**Tnip1, TNFAIP3-interacting protein 1, Mus musculus**

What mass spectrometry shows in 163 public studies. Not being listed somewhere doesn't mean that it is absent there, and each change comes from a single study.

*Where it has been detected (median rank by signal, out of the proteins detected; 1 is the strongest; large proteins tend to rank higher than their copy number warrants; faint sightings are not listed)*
  J774A.1 cells (Mus musculus with Mycobacterium smegmatis) [rank 170 of 430 (1 study)]
  γδT17 cells [rank 750 of 6100 (1 study)]
  E0771 cells [rank 2000 of 6000 (1 study)]
  quadriceps muscle [rank 1600 of 3100 (1 study)]
  Th2 cells [rank 2500 of 7200 (2 studies, 2300 to 2800)]
  lymph node T cells [rank 2600 of 7000 (1 study)]
  mast cells [rank 2600 of 6600 (1 study)]
  cytotoxic T cells [rank 2600 of 6600 (5 studies, 2400 to 3500)]
  Ba/F3 cells [rank 2500 of 5700 (1 study)]
  liver sinusoidal endothelial cells [rank 2800 of 6500 (1 study)]
  J774A.1 cells [rank 2000 of 3200 (2 studies, 200 to 3800)]
  T cells [rank 3100 of 7400 (1 study)]
  RAW264.7 cells (Mus musculus with Streptococcus suis) [rank 1900 of 2800 (1 study)]
  skeletal muscle [rank 2600 of 5100 (4 studies, 1900 to 5000)]
  spleen T cells [rank 2100 of 3300 (1 study)]
  morula [rank 2500 of 4300 (2 studies, 2100 to 2800)]
  activated CD4+ T cells [rank 2600 of 4600 (2 studies, 2300 to 2800)]
  podocytes [rank 3300 of 7400 (1 study)]
  MutuDC cells [rank 3100 of 6400 (1 study)]
  activated splenocytes [rank 2700 of 5000 (1 study)]
  fetal liver HSPCs [rank 2400 of 3800 (1 study)]
  CD4+ T cells [rank 3300 of 7100 (7 studies, 1800 to 3700)]
  CD8+ T cells [rank 3200 of 6700 (12 studies, middle half 2700 to 3400)]
  blood myeloid cells [rank 3100 of 6000 (1 study)]
  heart [rank 2900 of 5400 (4 studies, 2600 to 4800)]
  C2C12 cells [rank 3500 of 7200 (1 study)]
  RAW264.7 cells [rank 3300 of 6200 (1 study)]
  B cells [rank 3500 of 7000 (2 studies, 2500 to 4400)]
  pancreatic cancer cells [rank 3500 of 7100 (1 study)]
  Th17 cells [rank 3300 of 6000 (1 study)]
  immortalized bone marrow-derived macrophages [rank 2900 of 4800 (4 studies, 2400 to 4400)]
  bone marrow-derived macrophages [rank 3400 of 6300 (5 studies, 1800 to 4300)]
  embryonic stem cells [rank 3400 of 6100 (5 studies, 3300 to 4700)]
  cortical neurons [rank 4100 of 8600 (1 study)]
  immortalized macrophages [rank 3100 of 4900 (1 study)]
  NIH-3T3 cells [rank 3300 of 5700 (1 study)]
  heart left ventricle [rank 3300 of 5100 (1 study)]
  astrocytes [rank 3600 of 6100 (1 study)]
  ML-1 cells [rank 3900 of 7000 (1 study)]
  MEF cells [rank 3300 of 5100 (1 study)]
  activated B cells [rank 4100 of 7800 (2 studies, 3600 to 4700)]
  embryonic fibroblasts [rank 4000 of 6900 (9 studies, middle half 3700 to 5700)]
  spinal cord macrophages [rank 4400 of 8400 (1 study)]
  peritoneal exudate cells [rank 3300 of 4700 (1 study)]
  intestine [rank 4200 of 7800 (2 studies, 3200 to 5300)]
  lung [rank 3900 of 6300 (3 studies, 2100 to 5500)]
  midbrain [rank 3500 of 5100 (1 study)]
  blood progenitor cells [rank 4600 of 8300 (1 study)]
  AML cells [rank 3800 of 5600 (1 study)]
  hepatoma cells [rank 4700 of 8600 (1 study)]
  hippocampus [rank 4300 of 6900 (6 studies, 2600 to 5200)]
  Hepa 1-6 cells [rank 4000 of 6100 (2 studies, 2700 to 5300)]
  BV-2 cells [rank 4100 of 6200 (3 studies, 2500 to 5200)]
  striatum [rank 4500 of 7700 (2 studies, 3700 to 5400)]
  B16-F10 cells [rank 4600 of 7400 (1 study)]
  primary neurons [rank 5100 of 9200 (1 study)]
  cerebral cortex [rank 4500 of 6900 (4 studies, 3400 to 5100)]
  colon epithelial cells [rank 4800 of 7700 (1 study)]
  spleen [rank 5100 of 8200 (4 studies, 2200 to 5400)]
  thalamus [rank 5300 of 8800 (1 study)]
  brain [rank 5200 of 8300 (5 studies, 3300 to 5400)]
  anterior presomitic mesoderm [rank 5000 of 7500 (1 study)]
  cultured microglia [rank 4900 of 7000 (1 study)]
  liver [rank 5100 of 7600 (6 studies, 1000 to 6500)]
  glomeruli [rank 5900 of 9700 (1 study)]
  thoracic aorta [rank 5300 of 7900 (1 study)]
  spinal cord stem cell cultures [rank 5400 of 7700 (1 study)]
  colon [rank 6100 of 9400 (2 studies, 5900 to 6400)]
  kidney [rank 7000 of 11000 (1 study)]

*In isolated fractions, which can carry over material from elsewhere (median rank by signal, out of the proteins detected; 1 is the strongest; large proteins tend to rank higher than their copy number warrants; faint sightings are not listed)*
  T-cell blasts, exosomes [rank 1000 of 3500 (1 study)]
  bone marrow, cytoplasm [rank 2100 of 7300 (1 study)]

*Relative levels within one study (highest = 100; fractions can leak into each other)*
  skeletal muscle 100, heart 58, bone marrow 29, small intestine 26, down to kidney 17
  fractions of 4T1 cells: small extracellular vesicles 100, motile vesicles 39, blebbisomes 32, large extracellular vesicles 23, down to 2800 g pellet 17

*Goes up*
  anti-CD40 (40 h) vs naive — B cells purified from lymph nodes of adult C57BL/6 mice — 2.5-fold (n=3)
  anti-CD40 + IL-4 (40 h) vs naive — B cells purified from lymph nodes of adult C57BL/6 mice — 2.5-fold (n=3)
  anti-IgM (40 h) vs naive — B cells purified from lymph nodes of adult C57BL/6 mice — 2.2-fold (n=3)
  anti-IgM + anti-CD40 (40 h) vs naive — B cells purified from lymph nodes of adult C57BL/6 mice — 1.7-fold (n=3); this study has 2 more such comparisons
  Compound 27 Elovl1 inhibitor (5 days) vs vehicle — cytoplasmic fraction of bone marrow cells from INR leukemic mice co-cultured with bone marrow endothelial cells — 2.1-fold (n=3)
  Zbed6 knockout vs wild type — C2C12 mouse myoblast cells — 1.5-fold
  epiblast-like stem cells (72 h) vs 2iL ground state — mouse E14Tg2a embryonic stem cells — quantified only in EpiLSC (n=3)
  2iL to serum/LIF for 1 day vs 2iL — mouse E14Tg2a embryonic stem cells — quantified only in SL day 1 (n=3)
  LPS (24 h) vs untreated, in wild type cells — immortalized adult-derived mouse microglial (IMG) cells — 2.3-fold (n=3)
  LPS (24 h) vs untreated, in Kdm5b knockout cells — immortalized adult-derived mouse microglial (IMG) cells — 2.2-fold (n=3)
  LPS (6 h) vs untreated — immortalised bone marrow-derived macrophages (iBMDM) from mice, control sgRNA — 1.7-fold (n=4)
  LPS (12 h) vs untreated — immortalised bone marrow-derived macrophages (iBMDM) from mice, control sgRNA — 2.1-fold (n=4)
  Pam3CSK4 (100 ng/mL, 6 h) vs untreated — immortalized bone-marrow-derived macrophages from mice — 1.6-fold (n=3)
  Pam3CSK4 priming then transfected Kdo2-lipid A vs untreated — immortalized bone-marrow-derived macrophages from mice — 1.6-fold (n=3)
  LPS (24 h) vs untreated — immortalized mouse macrophages (wild type) — 1.6-fold (n=3)
  LPS (24 h) vs untreated, in MARCKS knockout cells — immortalized mouse macrophages with CRISPR MARCKS knockout — 1.6-fold (n=3)
  Foxn1 overexpression vs GFP control, both in normoxia — cultured mouse keratinocytes co-cultured with dermal fibroblasts — 1.6-fold
  CCl4 vs olive oil control — liver of male C57BL/6 mice — 1.4-fold (n=3)
  hepatocyte-specific Atg7 knockout vs control — cytoplasmic fraction of livers from 3-month-old C57BL/6 mice — 5-fold
  hepatocyte Atg7 knockout with p62 S351A vs control — cytoplasmic fraction of livers from 3-month-old C57BL/6 mice — 4.3-fold
  IL-4 vs untreated — cultured primary mouse mast cells — 1.9-fold (n=4)
  IgE and IL-4 vs untreated — cultured primary mouse mast cells — 1.8-fold (n=4)
  IL-4 and IL-33 vs untreated — cultured primary mouse mast cells — 2.2-fold (n=4)
  IgE, IL-4 and IL-33 vs untreated — cultured primary mouse mast cells — 1.8-fold (n=4)
  osmotic stress (sucrose 450 mosm/L, 24 h) vs control medium, both mock transfected — mouse embryonic fibroblast (MEF) cells — 1.8-fold (n=5)
  CpG vs mock — MutuDC dendritic cell line from mouse — 2.5-fold (n=3)
  bafilomycin A1 vs mock — MutuDC dendritic cell line from mouse — 2.3-fold (n=3)
  cerulein-induced acute pancreatitis vs sham — pancreas of mice — 1.6-fold (n=6)
  beta-cell Vps41 knockout vs floxed control — pancreatic islets of female mice — 6.6-fold (n=3)
  LPS vs untreated, in ROSA control knockout cells — RAW264.7-Dox-Cas9 mouse macrophage cells with Cas9 induced by doxycycline — 2.1-fold (n=3)
  zygotene vs leptotene spermatocytes — sorted male germ cells from mouse testis — 1.7-fold (n=3)

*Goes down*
  Eif4a1 knockout vs wild type — splenic B cells from Cd23-cre mice activated for 24 h on CD40L-expressing feeder cells with IL-4 — 1.9-fold (n=3)
  TLR9 ligand added vs none, in wild-type B cells stimulated with anti-IgM and anti-CD40 — splenic CD23+ B cells from mice, purified and stimulated in vitro — 1.6-fold (n=4)
  TLR9 ligand added vs none, in Rock1 knockout B cells stimulated with anti-IgM and anti-CD40 — splenic CD23+ B cells from mice, purified and stimulated in vitro — 1.4-fold (n=4)
  LPS plus dexamethasone vs LPS alone (24 h) — bone marrow-derived macrophages differentiated in vitro with M-CSF from C57BL/6J mice — 2.1-fold (n=4)
  wild-type C. rodentium-attached cells (6 dpi) vs uninfected — EpCAM+ colonic epithelial cells sorted from distal colon of C57BL/6 mice — 2.3-fold (n=3)
  CRM12 C. rodentium-attached cells (6 dpi) vs uninfected — EpCAM+ colonic epithelial cells sorted from distal colon of C57BL/6 mice — 1.7-fold (n=3)
  C. rodentium-attached vs non-attached cells, wild-type infection at 6 dpi — EpCAM+ colonic epithelial cells sorted from distal colon of C57BL/6 mice — 1.6-fold (n=3)
  C. rodentium-attached vs non-attached cells, CRM12 infection at 6 dpi — EpCAM+ colonic epithelial cells sorted from distal colon of C57BL/6 mice — 1.4-fold (n=3)
  anti-CD3 restimulation (4.5 h) vs IL-2 maintained unstimulated, both untreated — mouse cytotoxic T lymphocytes (CD8+ effector T cells) expanded in culture — 1.6-fold (n=4)
  48 h of epiblast-like cell induction vs untreated — mouse embryonic stem cells (E14TG2a) differentiated towards epiblast-like cells — 1.6-fold (n=4)
  72 h of epiblast-like cell induction vs untreated — mouse embryonic stem cells (E14TG2a) differentiated towards epiblast-like cells — 3.3-fold (n=4)
  4 weeks vs 1 week of age — kidney of C57BL/6J mice — 1.8-fold (n=10)
  NPLC0393 vs no NPLC0393, both with CCl4 — liver of male C57BL/6 mice — 1.4-fold (n=3)
  lanifibranor (30 mg/kg, 21 days) vs vehicle — liver of female Lal-/- (lysosomal acid lipase-deficient) mice — 3.1-fold (n=4)
  450 mOsm/l medium vs 350 mOsm/l control, both at 37 °C — quiescent primary lung fibroblasts from mice, grown to confluence in culture — 1.5-fold (n=2)
  Ndufs4 knockout vs non-targeting control — allograft tumors of mouse melanoma cells grown in C57BL/6 mice — 1.3-fold (n=4)
  4F mini-oocytes (day 21) vs in vivo fully grown oocytes — oocyte-like cells (mini-oocytes) induced in culture from mouse embryonic stem cells vs fully grown oocytes collected from ovaries of mice — 1.8-fold (n=3)
  8F mini-oocytes (day 21) vs in vivo fully grown oocytes — oocyte-like cells (mini-oocytes) induced in culture from mouse embryonic stem cells vs fully grown oocytes collected from ovaries of mice — 1.5-fold (n=3)
  14-week-old vs 4-week-old females — paw skin (dermis and epidermis) of C57BL/6J mice — 1.7-fold (n=4)
  Ddx41 KI/KI knock-in vs wild type — retina of mice — 2.1-fold (n=3)
  Pkp2 conditional knockout vs control — right ventricle of mice — 1.7-fold (n=5)
  cold (5 °C) vs thermoneutral (30 °C), 3 weeks — subcutaneous white adipose tissue of male C57BL/6J mice — 1.5-fold (n=5)

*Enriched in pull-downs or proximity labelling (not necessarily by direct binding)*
  LysoTag lysosome IP vs mock IP — anti-HA pull-downs from homozygous VPS35 D620N knock-in mouse embryonic fibroblasts — quantified only in DMSO lysosome IP (n=6)
  Homer1 intrabody-TurboID vs control TurboID — biotinylated proteins captured from hippocampal CA1 pyramidal neurons of mice — 4.5-fold (n=4)
  GR ChIP vs IgG ChIP, low-fat diet — anti-GR chromatin pull-downs from liver of mice on a low-fat diet vs anti-IgG chromatin pull-downs from liver of mice on a low-fat diet — quantified only in LF GR (n=3)
  GR ChIP vs IgG ChIP, high-fat diet — anti-GR chromatin pull-downs from liver of mice on a high-fat diet vs anti-IgG chromatin pull-downs from liver of mice on a high-fat diet — quantified only in HF GR (n=3)
  TMEM192-3xHA anti-HA LysoIP vs untagged background, cells expressing human APOE3 — anti-HA lysosome immunoprecipitates from mouse Neuro-2a neuroblastoma cells — 54-fold (n=3)
  BIN1 isoform 1-TurboID vs cytosolic TurboID proximity labeling — streptavidin pull-downs of TurboID-biotinylated proteins from mouse N2a neuroblastoma cells stably expressing TurboID, labelled with 50 µM biotin for 30 min — 2.1-fold (n=3)
  IL-17 stimulation (15 min) vs post-lysis control — IL-17 receptor complex pull-downs from mouse ST2 cells — quantified only in IL-17 stimulated (n=5)
  IL-17 stimulation (15 min) vs post-lysis control, TBK1/IKKε double knockout cells — IL-17 receptor complex pull-downs from mouse ST2 cells — quantified only in DKO stimulated (n=2)
  SF-IL-17A stimulation of cells (15 min) vs SF-IL-17A added after lysis — SF-IL-17A tandem affinity pull-downs from mouse ST2 stromal cells — quantified only in IL-17A stimulated (n=13)
  GITR ligand-stimulated signalling complex vs negative control pull-downs — tandem FLAG/Strep affinity purifications with recombinant GITR ligand from PMA/ionomycin pre-activated C57BL/6J mouse T cells — quantified only in GITRL stimulated (n=3)

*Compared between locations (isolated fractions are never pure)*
  MoVes vs small EVs — extracellular vesicles from mouse 4T1 breast cancer cells — 2.3-fold lower (n=3)
  pDC vs cDC2 — Mus musculus — 3.8-fold lower (n=4)
  TIS vs parental cell lysate — Mus musculus T-cell blasts — 15-fold higher (n=3)
  exosomes vs parental cell lysate — Mus musculus T-cell blasts — 25-fold higher (n=3)
  TIS vs parental cell lysate — Mus musculus T-cell blasts — 9-fold higher (n=3)
  exosomes vs parental cell lysate — Mus musculus T-cell blasts — 18-fold higher (n=3)

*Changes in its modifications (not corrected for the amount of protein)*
  S279 phosphorylation (Q9WUU8): insulin (100 nM, 10 min) vs no insulin, in dexamethasone-treated cells — mouse 3T3-L1 adipocytes differentiated in culture — 1.8-fold higher (n=4)
  S279 phosphorylation (Q9WUU8): insulin (100 nM, 10 min) vs no insulin, in MPQ-treated cells — mouse 3T3-L1 adipocytes differentiated in culture — 1.7-fold higher (n=4)
  S279 phosphorylation (Q9WUU8): TNF vs untreated, both insulin-stimulated — mouse 3T3-L1 adipocytes differentiated in culture — 2.7-fold higher (n=4)
  S279 phosphorylation (Q9WUU8): TNF vs untreated, both unstimulated — mouse 3T3-L1 adipocytes differentiated in culture — 3-fold higher (n=4)
  S279 phosphorylation (Q9WUU8): JAK2 V617F vs wild-type JAK2, both untreated — mouse Ba/F3 pro-B cells expressing JAK2 — 2-fold higher (n=4)
  S279 phosphorylation (Q9WUU8): EPO vs untreated, wild-type JAK2 — mouse Ba/F3 pro-B cells expressing JAK2 — 2.9-fold higher (n=4)
  S279 phosphorylation (Q9WUU8): ruxolitinib and EPO vs EPO alone, wild-type JAK2 — mouse Ba/F3 pro-B cells expressing JAK2 — 2.2-fold lower (n=4)
  S279 phosphorylation (Q9WUU8): Ybx1 shRNA knockdown vs non-targeting shRNA — mouse Ba/F3 pro-B cells expressing JAK2 V617F — 2.1-fold lower (n=4)
  S279 phosphorylation (Q9WUU8): 4OHT induction of cRAF-ErT2 (2 h) vs non-induced, both with DMSO — Erk1-knockout, Erk2-null mouse embryonic stem cells expressing analogue-sensitive Erk2 Q103A and inducible cRAF-ErT2 — 1.9-fold higher (n=3)
  S279 phosphorylation (Q9WUU8): 1-NM-PP1 vs DMSO pretreatment, both with 4OHT induction — Erk1-knockout, Erk2-null mouse embryonic stem cells expressing analogue-sensitive Erk2 Q103A and inducible cRAF-ErT2 — 1.7-fold lower (n=3)
  S279 phosphorylation (Q9WUU8): 450 mOsm/l medium vs 350 mOsm/l control, both at 37 °C — quiescent primary lung fibroblasts from mice, grown to confluence in culture — 1.3-fold lower (n=2)
  S279 phosphorylation (Q9WUU8): Fgfr2 lacking exon 18 overexpression vs GFP — mouse NMuMG mammary epithelial cells stably expressing the indicated construct — 1.6-fold higher (n=4)
  S416 phosphorylation (Q9WUU8): cisplatin (5 µM, 4 h) vs untreated — mouse embryonic stem cells grown in SILAC medium — 4.2-fold higher (n=6)
  S448 phosphorylation (Q9WUU8): insulin (100 nM, 10 min) vs no insulin, in control cells — mouse 3T3-L1 adipocytes differentiated in culture — 6.3-fold higher (n=6)
  S448 phosphorylation (Q9WUU8): insulin (100 nM, 10 min) vs no insulin, in MPQ-treated cells — mouse 3T3-L1 adipocytes differentiated in culture — quantified only in MPQ insulin (n=4)
  S448 phosphorylation (Q9WUU8): Fgfr2 lacking exon 18 overexpression vs GFP — mouse NMuMG mammary epithelial cells stably expressing the indicated construct — 2.2-fold higher (n=4)
  S448 phosphorylation (Q9WUU8): Fgfr2 lacking exon 18 vs full-length Fgfr2 — mouse NMuMG mammary epithelial cells stably expressing the indicated construct — 2.2-fold higher (n=4)
  S73 phosphorylation (Q9WUU8): TNF vs untreated, both insulin-stimulated — mouse 3T3-L1 adipocytes differentiated in culture — 2.9-fold higher (n=4)
  S73 phosphorylation (Q9WUU8): TNF vs untreated, both unstimulated — mouse 3T3-L1 adipocytes differentiated in culture — 3.3-fold higher (n=4)
  S73 phosphorylation (Q9WUU8): quizartinib (24 h) vs untreated — mouse Ba/F3 cells expressing FLT3-ITD with the insertion in the juxtamembrane domain — 2.3-fold lower (n=4)
  S73 phosphorylation (Q9WUU8): 450 mOsm/l medium vs 350 mOsm/l control, both at 37 °C — quiescent primary lung fibroblasts from mice, grown to confluence in culture — 1.3-fold lower (n=2)
  S73 phosphorylation (Q9WUU8): 32 °C vs 37 °C, both in 350 mOsm/l medium — quiescent primary lung fibroblasts from mice, grown to confluence in culture — 1.7-fold higher (n=2)
  S83 phosphorylation (Q9WUU8): insulin (100 nM, 10 min) vs no insulin, in dexamethasone-treated cells — mouse 3T3-L1 adipocytes differentiated in culture — 8.5-fold higher (n=4)